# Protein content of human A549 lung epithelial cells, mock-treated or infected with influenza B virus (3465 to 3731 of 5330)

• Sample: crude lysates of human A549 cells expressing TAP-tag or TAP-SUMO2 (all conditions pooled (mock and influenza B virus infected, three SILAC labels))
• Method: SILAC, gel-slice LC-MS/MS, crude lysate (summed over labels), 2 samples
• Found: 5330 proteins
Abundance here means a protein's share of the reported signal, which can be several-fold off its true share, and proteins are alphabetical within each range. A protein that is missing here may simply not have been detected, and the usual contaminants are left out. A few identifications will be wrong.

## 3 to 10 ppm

| symbol | protein id | organism |
| --- | --- | --- |
| AAR2 | Q9Y312 | Homo sapiens |
| AARS2 | Q5JTZ9 | Homo sapiens |
| ACTN2 | P35609 | Homo sapiens |
| AKAP17A | Q02040 | Homo sapiens |
| AKT1 | P31749 | Homo sapiens |
| ALAD | P13716 | Homo sapiens |
| ALDH1A3 | P47895 | Homo sapiens |
| ALDH6A1 | Q02252 | Homo sapiens |
| ANAPC4 | Q9UJX5 | Homo sapiens |
| ANAPC5 | Q9UJX4 | Homo sapiens |
| ANKRD17 | O75179 | Homo sapiens |
| AP4E1 | Q9UPM8 | Homo sapiens |
| APOBEC3B/APOBEC3A | Q9UH17 | Homo sapiens |
| ARHGEF12 | Q9NZN5 | Homo sapiens |
| ARHGEF28 | Q8N1W1 | Homo sapiens |
| ARIH2 | O95376 | Homo sapiens |
| ASF1B | Q9NVP2 | Homo sapiens |
| ASH2L | Q9UBL3 | Homo sapiens |
| ATG16L1 | Q676U5 | Homo sapiens |
| ATPAF1 | Q5TC12 | Homo sapiens |
| AURKA | O14965 | Homo sapiens |
| BCAP29 | Q9UHQ4 | Homo sapiens |
| BCKDHB | P21953 | Homo sapiens |
| BCL9L | Q86UU0 | Homo sapiens |
| BPGM | P07738 | Homo sapiens |
| C2CD5 | Q86YS7 | Homo sapiens |
| C2orf69 | Q8N8R5 | Homo sapiens |
| C9orf78 | Q9NZ63 | Homo sapiens |
| CASP8 | Q14790 | Homo sapiens |
| CAVIN3 | Q969G5 | Homo sapiens |
| CCDC137 | Q6PK04 | Homo sapiens |
| CD47 | Q08722 | Homo sapiens |
| CD81 | P60033 | Homo sapiens |
| CDC34 | P49427 | Homo sapiens |
| CDCA8 | Q53HL2 | Homo sapiens |
| CDK13 | Q14004 | Homo sapiens |
| CEP192 | Q8TEP8 | Homo sapiens |
| CEP43 | O95684 | Homo sapiens |
| CES1 | P23141 | Homo sapiens |
| CHAC2 | Q8WUX2 | Homo sapiens |
| CLN6 | Q9NWW5 | Homo sapiens |
| CLTCL1 | P53675 | Homo sapiens |
| CNOT11 | Q9UKZ1 | Homo sapiens |
| COG3 | Q96JB2 | Homo sapiens |
| COG4 | Q9H9E3 | Homo sapiens |
| CORO7 | P57737 | Homo sapiens |
| CRLF3 | Q8IUI8 | Homo sapiens |
| CSNK1D | P48730 | Homo sapiens |
| CTDNEP1 | O95476 | Homo sapiens |
| CTU1 | Q7Z7A3 | Homo sapiens |
| CUTA | O60888 | Homo sapiens |
| CYP24A1 | Q07973 | Homo sapiens |
| CYTH2/CYTH1 | Q99418 | Homo sapiens |
| DDX60 | Q8IY21 | Homo sapiens |
| DGUOK | Q16854 | Homo sapiens |
| DHRS1 | Q96LJ7 | Homo sapiens |
| DHX34 | Q14147 | Homo sapiens |
| DIAPH3 | Q9NSV4 | Homo sapiens |
| DOCK9 | Q9BZ29 | Homo sapiens |
| DOLPP1 | Q86YN1 | Homo sapiens |
| DPCD | Q9BVM2 | Homo sapiens |
| DTD2 | Q96FN9 | Homo sapiens |
| EDC3 | Q96F86 | Homo sapiens |
| EIF1AD | Q8N9N8 | Homo sapiens |
| ELMOD2 | Q8IZ81 | Homo sapiens |
| ELOVL5 | Q9NYP7 | Homo sapiens |
| EMC10 | Q5UCC4 | Homo sapiens |
| ENDOG | Q14249 | Homo sapiens |
| EXOC6B | Q9Y2D4 | Homo sapiens |
| FAM98C | Q17RN3 | Homo sapiens |
| FAR1 | Q8WVX9 | Homo sapiens |
| FASTKD5 | Q7L8L6 | Homo sapiens |
| FAT1 | Q14517 | Homo sapiens |
| FGD6 | Q6ZV73 | Homo sapiens |
| FITM2 | Q8N6M3 | Homo sapiens |
| FNBP4 | Q8N3X1 | Homo sapiens |
| GATAD2A | Q86YP4 | Homo sapiens |
| GEMIN6 | Q8WXD5 | Homo sapiens |
| GINS2 | Q9Y248 | Homo sapiens |
| GIT2 | Q14161 | Homo sapiens |
| GLIPR1 | P48060 | Homo sapiens |
| GLMN | Q92990 | Homo sapiens |
| GOLIM4 | O00461 | Homo sapiens |
| GPN1 | Q9HCN4 | Homo sapiens |
| GSKIP | Q9P0R6 | Homo sapiens |
| HDGFL3 | Q9Y3E1 | Homo sapiens |
| HINT3 | Q9NQE9 | Homo sapiens |
| HIP1R | O75146 | Homo sapiens |
| HS2ST1 | Q7LGA3 | Homo sapiens |
| HSF1 | Q00613 | Homo sapiens |
| HSPA12A | O43301 | Homo sapiens |
| IFI16 | Q16666 | Homo sapiens |
| IFT22 | Q9H7X7 | Homo sapiens |
| IKBKB | O14920 | Homo sapiens |
| IKBKG | Q9Y6K9 | Homo sapiens |
| ISCU | Q9H1K1 | Homo sapiens |
| ITGA5 | P08648 | Homo sapiens |
| ITPRIP | Q8IWB1 | Homo sapiens |
| JUNB | P17275 | Homo sapiens |
| KCTD15 | Q96SI1 | Homo sapiens |
| KCTD5 | Q9NXV2 | Homo sapiens |
| KIF21A | Q7Z4S6 | Homo sapiens |
| LARP7 | Q4G0J3 | Homo sapiens |
| LGALSL | Q3ZCW2 | Homo sapiens |
| LGMN | Q99538 | Homo sapiens |
| LHPP | Q9H008 | Homo sapiens |
| LIMA1 | Q9UHB6 | Homo sapiens |
| LPGAT1 | Q92604 | Homo sapiens |
| LRP1 | Q07954 | Homo sapiens |
| MACROD1 | Q9BQ69 | Homo sapiens |
| MAD1L1 | Q9Y6D9 | Homo sapiens |
| MED29 | Q9NX70 | Homo sapiens |
| MED4 | Q9NPJ6 | Homo sapiens |
| MELTF | P08582 | Homo sapiens |
| MFAP1 | P55081 | Homo sapiens |
| MGMT | P16455 | Homo sapiens |
| Mgu | P10746 | Homo sapiens |
| MINPP1 | Q9UNW1 | Homo sapiens |
| MOCS2 | O96007 | Homo sapiens |
| MORC2 | Q9Y6X9 | Homo sapiens |
| MPHOSPH8 | Q99549 | Homo sapiens |
| MRPL20 | Q9BYC9 | Homo sapiens |
| MRTFB | Q9ULH7 | Homo sapiens |
| MSTO1 | Q9BUK6 | Homo sapiens |
| MTPAP | Q9NVV4 | Homo sapiens |
| MVB12A | Q96EY5 | Homo sapiens |
| MVK | Q03426 | Homo sapiens |
| MYEF2 | Q9P2K5 | Homo sapiens |
| MYO9B | Q13459 | Homo sapiens |
| MZT2B/MZT2A | Q6NZ67 | Homo sapiens |
| NAA35 | Q5VZE5 | Homo sapiens |
| NAA40 | Q86UY6 | Homo sapiens |
| NACC1 | Q96RE7 | Homo sapiens |
| NADK2 | Q4G0N4 | Homo sapiens |
| NB | Q8B9S3 | Influenza B virus |
| NECAP2 | Q9NVZ3 | Homo sapiens |
| NELFE | P18615 | Homo sapiens |
| NEO1 | Q92859 | Homo sapiens |
| NFKB1 | P19838 | Homo sapiens |
| NHEJ1 | Q9H9Q4 | Homo sapiens |
| NHSL3 | Q9P206 | Homo sapiens |
| NOL8 | Q76FK4 | Homo sapiens |
| NRP2 | O60462 | Homo sapiens |
| NSA2 | O95478 | Homo sapiens |
| NT5C3B | Q969T7 | Homo sapiens |
| NUCKS1 | Q9H1E3 | Homo sapiens |
| NUDT15 | Q9NV35 | Homo sapiens |
| NUDT16 | Q96DE0 | Homo sapiens |
| NUDT9 | Q9BW91 | Homo sapiens |
| NUP58 | Q9BVL2 | Homo sapiens |
| NVL | O15381 | Homo sapiens |
| OBSL1 | O75147 | Homo sapiens |
| ODR4 | Q5SWX8 | Homo sapiens |
| OGFOD1 | Q8N543 | Homo sapiens |
| ORC4 | O43929 | Homo sapiens |
| OTUD4 | Q01804 | Homo sapiens |
| OTULIN | Q96BN8 | Homo sapiens |
| PANK4 | Q9NVE7 | Homo sapiens |
| PAQR5 | Q9NXK6 | Homo sapiens |
| PATJ | Q8NI35 | Homo sapiens |
| PCIF1 | Q9H4Z3 | Homo sapiens |
| PCLAF | Q15004 | Homo sapiens |
| PDE6D | O43924 | Homo sapiens |
| PDF | Q9HBH1 | Homo sapiens |
| PDHX | O00330 | Homo sapiens |
| PHF14 | O94880 | Homo sapiens |
| PHLDB2 | Q86SQ0 | Homo sapiens |
| PLEKHG3 | A1L390 | Homo sapiens |
| PLSCR1 | O15162 | Homo sapiens |
| POF1B | Q8WVV4 | Homo sapiens |
| POLG | P54098 | Homo sapiens |
| POLR2I | P36954 | Homo sapiens |
| POLR3C | Q9BUI4 | Homo sapiens |
| POP5 | Q969H6 | Homo sapiens |
| PPIL4 | Q8WUA2 | Homo sapiens |
| PPM1B | O75688 | Homo sapiens |
| PPP2R1B | P30154 | Homo sapiens |
| PRC1 | O43663 | Homo sapiens |
| PRNP | P04156 | Homo sapiens |
| PRPF38A | Q8NAV1 | Homo sapiens |
| PTRH1 | Q86Y79 | Homo sapiens |
| PUM2 | Q8TB72 | Homo sapiens |
| QSER1 | Q2KHR3 | Homo sapiens |
| RAB11A | P62491 | Homo sapiens |
| RABAC1 | Q9UI14 | Homo sapiens |
| RABEPK | Q7Z6M1 | Homo sapiens |
| RALGAPB | Q86X10 | Homo sapiens |
| RAP1A | P62834 | Homo sapiens |
| RBMS1/RBMS3 | P29558 | Homo sapiens |
| RBMS2 | Q15434 | Homo sapiens |
| RCOR1 | Q9UKL0 | Homo sapiens |
| RHBDD2 | Q6NTF9 | Homo sapiens |
| RICTOR | Q6R327 | Homo sapiens |
| RIN3 | Q8TB24 | Homo sapiens |
| RING1 | Q06587 | Homo sapiens |
| RMDN1 | Q96DB5 | Homo sapiens |
| RNF121 | Q9H920 | Homo sapiens |
| RNF2 | Q99496 | Homo sapiens |
| RNGTT | O60942 | Homo sapiens |
| RP2 | O75695 | Homo sapiens |
| RPAP1 | Q9BWH6 | Homo sapiens |
| RPP25L | Q8N5L8 | Homo sapiens |
| RTCA | O00442 | Homo sapiens |
| RTN4IP1 | Q8WWV3 | Homo sapiens |
| RUSF1 | Q96GQ5 | Homo sapiens |
| SAMD4B | Q5PRF9 | Homo sapiens |
| SAP130 | Q9H0E3 | Homo sapiens |
| SAP30BP | Q9UHR5 | Homo sapiens |
| SCAMP4 | Q969E2 | Homo sapiens |
| SCO2 | O43819 | Homo sapiens |
| SH3BP4 | Q9P0V3 | Homo sapiens |
| SLC12A7 | Q9Y666 | Homo sapiens |
| SLC35B1 | P78383 | Homo sapiens |
| SLC35E1 | Q96K37 | Homo sapiens |
| SMN1 | Q16637 | Homo sapiens |
| SSR3 | Q9UNL2 | Homo sapiens |
| STAG1 | Q8WVM7 | Homo sapiens |
| STAM2 | O75886 | Homo sapiens |
| STK3 | Q13188 | Homo sapiens |
| STK38 | Q15208 | Homo sapiens |
| STX17 | P56962 | Homo sapiens |
| STX18 | Q9P2W9 | Homo sapiens |
| SUN2 | Q9UH99 | Homo sapiens |
| SURF1 | Q15526 | Homo sapiens |
| TAMM41 | Q96BW9 | Homo sapiens |
| TBC1D10B | Q4KMP7 | Homo sapiens |
| TBPL1 | P62380 | Homo sapiens |
| THG1L | Q9NWX6 | Homo sapiens |
| TM9SF4 | Q92544 | Homo sapiens |
| TMEM161A | Q9NX61 | Homo sapiens |
| TMEM41A | Q96HV5 | Homo sapiens |
| TMT1B | Q6UX53 | Homo sapiens |
| TMUB2 | Q71RG4 | Homo sapiens |
| TNPO2 | O14787 | Homo sapiens |
| TOM1 | O60784 | Homo sapiens |
| TOPORS | Q9NS56 | Homo sapiens |
| TOR4A | Q9NXH8 | Homo sapiens |
| TPD52L1 | Q16890 | Homo sapiens |
| TRIP4 | Q15650 | Homo sapiens |
| TSC2 | P49815 | Homo sapiens |
| TSEN15 | Q8WW01 | Homo sapiens |
| TSEN2 | Q8NCE0 | Homo sapiens |
| TTC19 | Q6DKK2 | Homo sapiens |
| TTC4 | O95801 | Homo sapiens |
| TXLNG | Q9NUQ3 | Homo sapiens |
| UBFD1 | O14562 | Homo sapiens |
| UBQLN4 | Q9NRR5 | Homo sapiens |
| UBR1 | Q8IWV7 | Homo sapiens |
| UGT1A9/UGT1A8/UGT1A7/… | O60656 | Homo sapiens |
| UNC119B | A6NIH7 | Homo sapiens |
| UQCC1 | Q9NVA1 | Homo sapiens |
| UTP6 | Q9NYH9 | Homo sapiens |
| VPS11 | Q9H270 | Homo sapiens |
| VPS26B | Q4G0F5 | Homo sapiens |
| VPS45 | Q9NRW7 | Homo sapiens |
| VWA8 | A3KMH1 | Homo sapiens |
| WDR54 | Q9H977 | Homo sapiens |
| WDR6 | Q9NNW5 | Homo sapiens |
| WFS1 | O76024 | Homo sapiens |
| YBEY | P58557 | Homo sapiens |
| YEATS4 | O95619 | Homo sapiens |
| YIPF3 | Q9GZM5 | Homo sapiens |
| ZBTB25 | P24278 | Homo sapiens |
| ZMYND8 | Q9ULU4 | Homo sapiens |
| ZNF397 | Q8NF99 | Homo sapiens |
| ZNF512 | Q96ME7 | Homo sapiens |
| ZNF609 | O15014 | Homo sapiens |